Title: Danio rerio stat6 (Signal transducer and activator of transcription)

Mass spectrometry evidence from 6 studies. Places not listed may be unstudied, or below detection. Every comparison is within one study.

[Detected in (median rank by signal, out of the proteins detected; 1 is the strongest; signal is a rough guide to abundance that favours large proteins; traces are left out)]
  sperm [rank 1300 of 4700 (1 study)]
  PAC2 cells [rank 2400 of 6400 (1 study)]
  liver [rank 2200 of 5200 (1 study)]
  atrium [rank 2600 of 5300 (1 study)]
  larva [rank 3000 of 6000 (1 study)]
  ventricle [rank 3100 of 5000 (1 study)]
  larval trunk [rank 3600 of 5700 (1 study)]

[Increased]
  day 14 (stationary phase) vs day 8 (exponential phase), in zebrafish PAC2 embryonic cell line cultured cells: 1.6× (n=4)
  day 28 (late stationary phase) vs day 4 (early exponential phase), in zebrafish PAC2 embryonic cell line cultured cells: 2.1× (n=3)
  day 18 (early stationary phase) vs day 7 (mid-exponential phase), in zebrafish PAC2 embryonic cell line cultured cells: 2× (n=3)